RGD1310769 (Protein RGD1310769), Rattus norvegicus [D3ZBN4]

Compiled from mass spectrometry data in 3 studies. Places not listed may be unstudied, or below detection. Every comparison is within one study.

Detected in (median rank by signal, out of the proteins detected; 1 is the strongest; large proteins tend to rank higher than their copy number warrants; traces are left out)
• R28 cells; #1500 of 4200 (1 study)
• oligodendrocyte precursor cells; #1900 of 3400 (1 study)

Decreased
• membrane-enriched fraction of rat L6 myoblast cell line differentiated into myotubes | 3 days of differentiation vs undifferentiated myoblasts | 1.5x (n=3)
• membrane-enriched fraction of rat L6 myoblast cell line differentiated into myotubes | 7-day myotubes vs undifferentiated myoblasts | 1.6x (n=3)